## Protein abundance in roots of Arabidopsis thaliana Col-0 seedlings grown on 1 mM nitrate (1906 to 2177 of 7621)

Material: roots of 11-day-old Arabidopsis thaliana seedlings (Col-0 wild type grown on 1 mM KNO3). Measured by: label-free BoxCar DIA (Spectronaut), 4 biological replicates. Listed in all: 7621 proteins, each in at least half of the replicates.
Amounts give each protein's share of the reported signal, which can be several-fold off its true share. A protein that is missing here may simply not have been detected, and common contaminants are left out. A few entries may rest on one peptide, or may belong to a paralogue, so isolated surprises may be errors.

| gene name | protein name | amount (ppm) | found in |
| --- | --- | --- | --- |
| NLP3 | Omega-amidase, chloroplastic | 90 | 4/4 |
| At4g30060 | Core-2/I-branching beta-1%2C6-N-acetylglucosaminyltransferase family protein | 90 | 4/4 |
| SEC10a | Exocyst complex component SEC10a | 90 | 4/4 |
| OFUT7 | O-fucosyltransferase 7 | 90 | 4/4 |
| At2g03270 | DNA-binding protein | 90 | 4/4 |
| HDT3 | Histone deacetylase HDT3 | 90 | 4/4 |
| FIS1A | Mitochondrial fission 1 protein A | 90 | 4/4 |
| HDT1 | Histone deacetylase HDT1 | 90 | 4/4 |
| NUP85 | Nuclear pore complex protein NUP85 | 90 | 4/4 |
| SMD3B | Small nuclear ribonucleoprotein SmD3b | 90 | 4/4 |
| RFS5 | Probable galactinol--sucrose galactosyltransferase 5 | 90 | 4/4 |
| TPC1 | Two pore calcium channel protein 1 | 90 | 4/4 |
| VPS36 | Vacuolar protein sorting-associated protein 36 | 90 | 4/4 |
| RH7 | DEAD-box ATP-dependent RNA helicase 7 | 90 | 4/4 |
| CYP21-4 | Peptidyl-prolyl cis-trans isomerase CYP21-4 | 90 | 4/4 |
| LSH6 | Protein LIGHT-DEPENDENT SHORT HYPOCOTYLS 6 | 90 | 4/4 |
| ASA1 | Anthranilate synthase alpha subunit 1, chloroplastic | 89 | 4/4 |
| G6PD6 | Glucose-6-phosphate 1-dehydrogenase 6, cytoplasmic | 89 | 4/4 |
| ENDO1 | Endonuclease 1 | 89 | 4/4 |
| VDAC2 | Mitochondrial outer membrane protein porin 2 | 89 | 4/4 |
| FD3 | Ferredoxin-3, chloroplastic | 89 | 4/4 |
| UGT79B2 | UDP-glycosyltransferase 79B2 | 89 | 4/4 |
| SSL1 | Protein STRICTOSIDINE SYNTHASE-LIKE 1 | 89 | 4/4 |
| UGT79B4 | UDP-glycosyltransferase 79B4 | 89 | 4/4 |
| AT3G54200 | Late embryogenesis abundant (LEA) hydroxyproline-rich glycoprotein family | 89 | 4/4 |
| TAT | Tyrosine aminotransferase | 89 | 4/4 |
| ARF3 | ADP-ribosylation factor 3 | 89 | 4/4 |
| ABCC1 | ABC transporter C family member 1 | 89 | 4/4 |
| RBG5 | Glycine-rich RNA-binding protein 5, mitochondrial | 89 | 4/4 |
| CYB | Transmembrane emp24 domain-containing protein p24delta4 | 89 | 4/4 |
| CRK34 | Cysteine-rich receptor-like protein kinase 34 | 89 | 4/4 |
| At2g38710 | Uncharacterized protein At2g38710 | 89 | 4/4 |
| At4g27740 | Protein yippee-like At4g27740 | 89 | 3/4 |
| PIP2-1 | Aquaporin PIP2-1 | 89 | 4/4 |
| AT5G50530 | CBS / octicosapeptide/Phox/Bemp1 (PB1) domains-containing protein | 89 | 4/4 |
| PEX11C | Peroxisomal membrane protein 11C | 89 | 4/4 |
| VPS52 | Vacuolar protein sorting-associated protein 52 A | 89 | 4/4 |
| GAPCP2 | Glyceraldehyde-3-phosphate dehydrogenase GAPCP2, chloroplastic | 88 | 4/4 |
| CuAOzeta | Amine oxidase [copper-containing] zeta, peroxisomal | 88 | 4/4 |
| CSD1 | Superoxide dismutase [Cu-Zn] 1 | 88 | 4/4 |
| PILS5 | Protein PIN-LIKES 5 | 88 | 4/4 |
| ARP7 | Actin-related protein 7 | 88 | 4/4 |
| CYP705A12 | Cytochrome P450 705A12 | 88 | 4/4 |
| COG4 | Conserved oligomeric Golgi complex subunit 4 | 88 | 4/4 |
| At3g53180 | nodulin/glutamine synthase-like protein | 88 | 4/4 |
| AHL26 | AT-hook motif nuclear-localized protein 26 | 88 | 4/4 |
| At2g20690 | lumazine-binding family protein | 88 | 4/4 |
| MAG2 | RINT1-like protein MAG2 | 88 | 4/4 |
| HSR4 | Protein HYPER-SENSITIVITY-RELATED 4 | 88 | 4/4 |
| CPSF73-I | Cleavage and polyadenylation specificity factor subunit 3-I | 88 | 4/4 |
| At1g18720 | ER membrane protein%2C putative (DUF962) | 88 | 4/4 |
| EXO70A1 | Exocyst complex component EXO70A1 | 88 | 4/4 |
| RPS28A | Small ribosomal subunit protein eS28z/eS28y | 88 | 4/4 |
| SBT1.7 | Subtilisin-like protease SBT1.7 | 88 | 4/4 |
| WEB1 | Protein WEAK CHLOROPLAST MOVEMENT UNDER BLUE LIGHT 1 | 88 | 4/4 |
| AT1G07170 | PHF5-like protein | 88 | 4/4 |
| CDKC-2 | Cyclin-dependent kinase C-2 | 88 | 4/4 |
| MSSP2 | Monosaccharide-sensing protein 2 | 88 | 4/4 |
| RPT5B | 26S proteasome regulatory subunit 6A homolog B | 87 | 4/4 |
| AATP2 | ADP,ATP carrier protein 2, chloroplastic | 87 | 4/4 |
| VIP3 | WD repeat-containing protein VIP3 | 87 | 4/4 |
| XTH8 | Probable xyloglucan endotransglucosylase/hydrolase protein 8 | 87 | 4/4 |
| At5g61330 | rRNA processing protein-like protein | 87 | 4/4 |
| At4g08520 | Coatomer subunit zeta-3 | 87 | 4/4 |
| RH5 | DEAD-box ATP-dependent RNA helicase 5 | 87 | 4/4 |
| At3g60450 | Phosphoglycerate mutase family protein | 87 | 4/4 |
| ASNAP2 | Alpha-soluble NSF attachment protein 2 | 87 | 4/4 |
| MRF1 | MA3 DOMAIN-CONTAINING TRANSLATION REGULATORY FACTOR 1 | 87 | 4/4 |
| POSF21 | Probable transcription factor PosF21 | 87 | 4/4 |
| At3g17020 | Adenine nucleotide alpha hydrolases-like superfamily protein | 87 | 4/4 |
| ISPG | 4-hydroxy-3-methylbut-2-en-1-yl diphosphate synthase (ferredoxin), chloroplastic | 87 | 4/4 |
| EBS | Chromatin remodeling protein EBS | 86 | 4/4 |
| At3g44190 | FAD/NAD(P)-binding oxidoreductase family protein | 86 | 4/4 |
| SCPL11 | Serine carboxypeptidase-like 11 | 86 | 4/4 |
| PLC1 | Phosphoinositide phospholipase C 1 | 86 | 4/4 |
| AT3G11450 | DnaJ and Myb-like DNA-binding domain-containing protein | 86 | 4/4 |
| DEK3 | DEK domain-containing chromatin-associated protein 3 | 86 | 4/4 |
| CLC2 | Clathrin light chain 2 | 86 | 4/4 |
| RBL2 | RHOMBOID-like protein 2 | 86 | 4/4 |
| At5g65950 | trafficking protein particle complex subunit-like protein | 86 | 4/4 |
| DDB1A | DNA damage-binding protein 1a | 86 | 4/4 |
| At2g19940 | Probable N-acetyl-gamma-glutamyl-phosphate reductase, chloroplastic | 86 | 4/4 |
| AT5G55820 | inner centromere protein%2C ARK-binding region protein | 86 | 4/4 |
| At3g58530 | F-box protein At3g58530 | 86 | 4/4 |
| HOL1 | Thiocyanate methyltransferase 1 | 86 | 4/4 |
| HLP | Large ribosomal subunit protein uL14mz | 86 | 4/4 |
| GSTU25 | Glutathione S-transferase U25 | 86 | 4/4 |
| At5g23890 | GPI-anchored adhesin-like protein | 85 | 4/4 |
| At4g24340 | Phosphorylase superfamily protein | 85 | 4/4 |
| ASE2 | Amidophosphoribosyltransferase 2, chloroplastic | 85 | 4/4 |
| AT1G65540 | LETM1-like protein | 85 | 4/4 |
| CYP84A1 | Cytochrome P450 84A1 | 85 | 4/4 |
| BCAT5 | Branched-chain-amino-acid aminotransferase 5, chloroplastic | 85 | 4/4 |
| At5g45490 | Probable disease resistance protein At5g45490 | 85 | 4/4 |
| GLB1 | Nitrogen regulatory protein P-II homolog | 85 | 4/4 |
| IMPA4 | Importin subunit alpha-4 | 85 | 4/4 |
| At1g66070 | Translation initiation factor eIF3 subunit | 85 | 4/4 |
| SYP121 | Syntaxin-121 | 85 | 4/4 |
| CYP71B21 | Cytochrome P450 71B21 | 85 | 4/4 |
| At1g55265 | DUF538 family protein%2C putative (Protein of unknown function%2C DUF538) | 85 | 4/4 |
| ALY3 | THO complex subunit 4C | 85 | 4/4 |
| CAND7 | Protein CANDIDATE G-PROTEIN COUPLED RECEPTOR 7 | 85 | 4/4 |
| APUM5 | Pumilio homolog 5 | 85 | 4/4 |
| UBC36 | Ubiquitin-conjugating enzyme E2 36 | 85 | 4/4 |
| BGLU19 | Beta-glucosidase 19 | 85 | 4/4 |
| SWEETIE | Protein SWEETIE | 85 | 4/4 |
| KIN11 | SNF1-related protein kinase catalytic subunit alpha KIN11 | 85 | 4/4 |
| HSP90-4 | Heat shock protein 90-4 | 85 | 4/4 |
| PLM | Protein PHLOEM UNLOADING MODULATOR | 84 | 4/4 |
| At3g06530 | Uncharacterized protein At3g06530 | 84 | 4/4 |
| B'ETA | Serine/threonine protein phosphatase 2A 59 kDa regulatory subunit B' eta isoform | 84 | 4/4 |
| At3g20940 | cytochrome P450%2C family 705%2C subfamily A%2C polypeptide 30 | 84 | 4/4 |
| AT3G22950 | ADP-ribosylation factor C1 | 84 | 4/4 |
| At1g30230 | Elongation factor 1-delta 1 | 84 | 4/4 |
| At1g31730 | AP-4 complex subunit epsilon | 84 | 4/4 |
| At1g30440 | BTB/POZ domain-containing protein At1g30440 | 84 | 4/4 |
| LSM6A | Sm-like protein LSM6A | 84 | 4/4 |
| PDS5D | Sister chromatid cohesion protein PDS5 homolog D | 84 | 3/4 |
| TOL6 | TOM1-like protein 6 | 84 | 4/4 |
| HOL3 | Probable thiol methyltransferase 2 | 84 | 4/4 |
| PRP19B | Pre-mRNA-processing factor 19 homolog 2 | 84 | 4/4 |
| SR34 | Serine/arginine-rich-splicing factor SR34 | 84 | 4/4 |
| ILL1 | IAA-amino acid hydrolase ILR1-like 1 | 84 | 4/4 |
| TGA2 | Transcription factor TGA2 | 84 | 4/4 |
| BGAL6 | Beta-galactosidase 6 | 84 | 4/4 |
| TIP1-1 | Aquaporin TIP1-1 | 83 | 4/4 |
| ACR10 | ACT domain-containing protein ACR10 | 83 | 4/4 |
| GASA1 | Gibberellin-regulated protein 1 | 83 | 4/4 |
| UPL3 | E3 ubiquitin-protein ligase UPL3 | 83 | 4/4 |
| At5g11700 | ephrin type-B receptor | 83 | 4/4 |
| At1g65985 | transmembrane protein%2C putative (DUF247) | 83 | 4/4 |
| At2g39080 | NAD(P)-binding Rossmann-fold superfamily protein | 83 | 4/4 |
| U2AF65A | Splicing factor U2af large subunit A | 83 | 4/4 |
| PABN1 | Polyadenylate-binding protein 1 | 83 | 4/4 |
| At4g02860 | Phenazine biosynthesis PhzC/PhzF protein | 83 | 4/4 |
| AIR9 | 187-kDa microtubule-associated protein AIR9 | 83 | 4/4 |
| At1g52330 | Late embryogenesis abundant (LEA) hydroxyproline-rich glycoprotein family | 83 | 4/4 |
| At4g38550 | phospholipase-like protein (PEARLI 4) family protein | 82 | 4/4 |
| HSP70-2 | Heat shock 70 kDa protein 2 | 82 | 4/4 |
| GNL1 | ARF guanine-nucleotide exchange factor GNL1 | 82 | 4/4 |
| PCK1 | Phosphoenolpyruvate carboxykinase (ATP) 1 | 82 | 4/4 |
| NFD2 | Protein NUCLEAR FUSION DEFECTIVE 2 | 82 | 4/4 |
| MDH2 | Malate dehydrogenase 2, cytoplasmic | 82 | 4/4 |
| At2g18400 | ribosomal protein L6 family protein | 82 | 4/4 |
| AKHSDH1 | Bifunctional aspartokinase/homoserine dehydrogenase 1, chloroplastic | 82 | 4/4 |
| At1g06840 | Probable LRR receptor-like serine/threonine-protein kinase At1g06840 | 82 | 4/4 |
| At1g16210 | coiled-coil protein | 82 | 4/4 |
| CYP71A19 | Cytochrome P450 71A19 | 82 | 4/4 |
| At1g64330 | myosin heavy chain-like protein | 81 | 4/4 |
| CGS1 | Cystathionine gamma-synthase 1, chloroplastic | 81 | 4/4 |
| AT3G55650 | Pyruvate kinase family protein | 81 | 4/4 |
| 2ODDC23.1 | Homoarginine-6-hydroxylase 2-ODD-C23.1 | 81 | 4/4 |
| TPR2 | Topless-related protein 2 | 81 | 4/4 |
| JAL22 | Jacalin-related lectin 22 | 81 | 4/4 |
| IVD | Isovaleryl-CoA dehydrogenase, mitochondrial | 81 | 4/4 |
| NSP4 | Thiohydroximate-O-sulfate sulfur/sulfate-lyase (nitrile-forming) NSP4 | 81 | 4/4 |
| SCPL12 | Serine carboxypeptidase-like 12 | 81 | 4/4 |
| At5g38900 | Thioredoxin superfamily protein | 81 | 4/4 |
| NAD9 | NADH dehydrogenase [ubiquinone] iron-sulfur protein 3 | 81 | 4/4 |
| PYRD | Dihydroorotate dehydrogenase (quinone), mitochondrial | 81 | 4/4 |
| At4g03200 | catalytics | 81 | 4/4 |
| AMT1-5 | Putative ammonium transporter 1 member 5 | 81 | 4/4 |
| PGMP | Phosphoglucomutase, chloroplastic | 81 | 4/4 |
| HTD1 | Protein HEAT STRESS TOLERANT DWD 1 | 81 | 4/4 |
| ERDJ2A | DnaJ protein ERDJ2A | 81 | 4/4 |
| SDP6 | Glycerol-3-phosphate dehydrogenase SDP6, mitochondrial | 81 | 4/4 |
| At5g61220 | LYR family of Fe/S cluster biogenesis protein | 81 | 4/4 |
| At1g19020 | CDP-diacylglycerol-glycerol-3-phosphate 3-phosphatidyltransferase | 81 | 4/4 |
| BCCP1 | Biotin carboxyl carrier protein of acetyl-CoA carboxylase 1, chloroplastic | 81 | 4/4 |
| SWI3B | SWI/SNF complex subunit SWI3B | 80 | 4/4 |
| At5g36290 | GDT1-like protein 3 | 80 | 4/4 |
| AT3G61540 | alpha/beta-Hydrolases superfamily protein | 80 | 4/4 |
| AKHSDH2 | Bifunctional aspartokinase/homoserine dehydrogenase 2, chloroplastic | 80 | 4/4 |
| AVPL1 | Pyrophosphate-energized membrane proton pump 2 | 80 | 4/4 |
| SDH5 | Succinate dehydrogenase subunit 5, mitochondrial | 80 | 4/4 |
| At5g19150 | ATP-dependent (S)-NAD(P)H-hydrate dehydratase | 80 | 4/4 |
| AT1G54090 | exocyst subunit exo70 family protein D2 | 80 | 4/4 |
| GSTU8 | Glutathione S-transferase U8 | 80 | 4/4 |
| CPK10 | Calcium-dependent protein kinase 10 | 80 | 4/4 |
| RD21C | Probable cysteine protease RD21C | 80 | 4/4 |
| PTP1 | Protein-tyrosine-phosphatase PTP1 | 80 | 4/4 |
| SCPL28 | Serine carboxypeptidase-like 28 | 80 | 4/4 |
| DCAF1 | DDB1- and CUL4-associated factor homolog 1 | 80 | 4/4 |
| KEG | E3 ubiquitin-protein ligase KEG | 80 | 4/4 |
| At5g63020 | Probable disease resistance protein At5g63020 | 79 | 3/4 |
| BCA5 | Beta carbonic anhydrase 5, chloroplastic | 79 | 4/4 |
| FAR5 | Probable fatty acyl-CoA reductase 5 | 79 | 4/4 |
| At5g19230 | Uncharacterized GPI-anchored protein At5g19230 | 79 | 4/4 |
| MRF3 | MA3 DOMAIN-CONTAINING TRANSLATION REGULATORY FACTOR 3 | 79 | 4/4 |
| LTPG22 | Non-specific lipid transfer protein GPI-anchored 22 | 79 | 4/4 |
| CRK6 | CDPK-related kinase 6 | 79 | 4/4 |
| At3g45190 | SIT4 phosphatase-associated family protein | 79 | 4/4 |
| At5g12940 | Leucine-rich repeat (LRR) family protein | 79 | 4/4 |
| ACR5 | ACT domain-containing protein ACR5 | 79 | 4/4 |
| SPDSYN2 | Spermidine synthase 2 | 79 | 4/4 |
| At5g19050 | alpha/beta-Hydrolases superfamily protein | 79 | 4/4 |
| At1g09480 | NAD(P)-binding Rossmann-fold superfamily protein | 79 | 4/4 |
| CHC1 | Clathrin heavy chain 1 | 79 | 4/4 |
| CYP18-1 | Peptidyl-prolyl cis-trans isomerase CYP18-1 | 79 | 4/4 |
| TRS120 | Trafficking protein particle complex II-specific subunit 120 homolog | 79 | 4/4 |
| At3g20380 | TRAF-like family protein | 79 | 4/4 |
| At3g15940 | UDP-Glycosyltransferase superfamily protein | 79 | 4/4 |
| MPC4 | Mitochondrial pyruvate carrier 4 | 78 | 4/4 |
| CESA10 | Probable cellulose synthase A catalytic subunit 10 [UDP-forming] | 78 | 4/4 |
| At3g51330 | Eukaryotic aspartyl protease family protein | 78 | 4/4 |
| CYP716A1 | Cytochrome P450 716A1 | 78 | 4/4 |
| CLC-B | Chloride channel protein CLC-b | 78 | 4/4 |
| At1g33700 | Beta-glucosidase%2C GBA2 type family protein | 78 | 4/4 |
| RPL10B | Large ribosomal subunit protein uL16y | 78 | 4/4 |
| ICP55 | Intermediate cleaving peptidase 55, mitochondrial | 78 | 4/4 |
| RANBP1A | Ran-binding protein 1 homolog a | 78 | 4/4 |
| ORP3A | Oxysterol-binding protein-related protein 3A | 78 | 4/4 |
| STP13 | Sugar transport protein 13 | 78 | 4/4 |
| At5g52710 | Copper transport protein family | 78 | 4/4 |
| At5g58090 | Glucan endo-1,3-beta-glucosidase 6 | 78 | 4/4 |
| NADK1 | NAD(H) kinase 1 | 77 | 4/4 |
| SAL1 | 3'(2'),5'-bisphosphate nucleotidase 1 | 77 | 4/4 |
| CYP71B23 | Cytochrome P450 71B23 | 77 | 4/4 |
| PA200 | Proteasome activator subunit 4 | 77 | 4/4 |
| AKT1 | Potassium channel AKT1 | 77 | 4/4 |
| At5g04070 | NAD(P)-binding Rossmann-fold superfamily protein | 77 | 4/4 |
| At5g55070 | Dihydrolipoyllysine-residue succinyltransferase component of 2-oxoglutarate dehydrogenase complex 1, mitochondrial | 77 | 4/4 |
| At2g30930 | Expressed protein | 77 | 4/4 |
| PAD2 | Proteasome subunit alpha type-7-B | 77 | 4/4 |
| NUP50B | Nuclear pore complex protein NUP50B | 77 | 4/4 |
| RAD23D | Ubiquitin receptor RAD23d | 77 | 4/4 |
| At2g27000 | cytochrome P450%2C family 705%2C subfamily A%2C polypeptide 8 | 77 | 4/4 |
| CLPP5 | ATP-dependent Clp protease proteolytic subunit 5, chloroplastic | 77 | 4/4 |
| At5g56260 | Putative 4-hydroxy-4-methyl-2-oxoglutarate aldolase 3 | 77 | 4/4 |
| At1g12160 | Flavin-containing monooxygenase FMO GS-OX-like 1 | 77 | 2/4 |
| ILL2 | IAA-amino acid hydrolase ILR1-like 2 | 77 | 4/4 |
| SEC23D | Protein transport protein SEC23 D | 77 | 4/4 |
| TCP22 | Transcription factor TCP22 | 77 | 4/4 |
| At1g06640 | 1-aminocyclopropane-1-carboxylate oxidase homolog 2 | 77 | 4/4 |
| RBP47C | Polyadenylate-binding protein RBP47C | 77 | 4/4 |
| GLT1 | Glutamate synthase 1 [NADH], chloroplastic | 77 | 4/4 |
| FLK | Flowering locus K homology domain | 77 | 4/4 |
| RE | Protein RETICULATA, chloroplastic | 77 | 4/4 |
| CBL3 | Calcineurin B-like protein 3 | 76 | 4/4 |
| At3g25580 | Thioredoxin superfamily protein | 76 | 4/4 |
| GLO2 | Glycolate oxidase 2 | 76 | 4/4 |
| CHS | Chalcone synthase | 76 | 4/4 |
| AT1G34350 |  | 76 | 4/4 |
| NLP2 | Deaminated glutathione amidase, chloroplastic/cytosolic | 76 | 4/4 |
| AT2G47960 | trafficking protein particle complex subunit-like protein | 76 | 4/4 |
| AT3G14610 | cytochrome P450%2C family 72%2C subfamily A%2C polypeptide 7 | 76 | 4/4 |
| SBT4.14 | Subtilisin-like protease SBT4.14 | 76 | 4/4 |
| PRL1 | Protein pleiotropic regulatory locus 1 | 76 | 4/4 |
| At4g33120 | S-adenosyl-L-methionine-dependent methyltransferases superfamily protein | 76 | 4/4 |
| NBP35 | Cytosolic Fe-S cluster assembly factor NBP35 | 76 | 4/4 |
| XI-1 | Myosin-5 | 76 | 4/4 |
| RPL28A | Large ribosomal subunit protein eL28z | 76 | 4/4 |
| TENA_E | Bifunctional TENA-E protein | 76 | 4/4 |
| At1g55840 | Sec14p-like phosphatidylinositol transfer family protein | 76 | 4/4 |
| COG1 | Conserved oligomeric Golgi complex subunit 1 | 76 | 4/4 |
| PDIL1-5 | Protein disulfide isomerase-like 1-5 | 76 | 4/4 |
| ERD14 | Dehydrin ERD14 | 76 | 4/4 |
| SDH | Sorbitol dehydrogenase | 76 | 4/4 |
| At5g15320 | ATP synthase E chain | 76 | 4/4 |
| HOP1 | Hsp70-Hsp90 organizing protein 1 | 76 | 4/4 |
| At1g65270 | ER membrane protein complex subunit-like protein | 76 | 4/4 |
| At5g40450 | A-kinase anchor-like protein | 76 | 4/4 |
| At4g31460 | Ribosomal L28 family | 75 | 4/4 |
| CML20 | Probable calcium-binding protein CML20 | 75 | 4/4 |
| RABA1D | Ras-related protein RABA1d | 75 | 4/4 |
| DRT102 | DNA damage-repair/toleration protein DRT102 | 75 | 4/4 |
| At4g24290 | MACPF domain-containing protein At4g24290 | 75 | 4/4 |
| ARL8C | ADP-ribosylation factor-like protein 8c | 75 | 4/4 |
| ALA3 | Phospholipid-transporting ATPase 3 | 75 | 4/4 |
| ABCB6 | ABC transporter B family member 6 | 75 | 4/4 |
| TGD4 | Protein TRIGALACTOSYLDIACYLGLYCEROL 4, chloroplastic | 75 | 4/4 |
| CYCLASE1 | Cyclase-like protein 1 | 75 | 4/4 |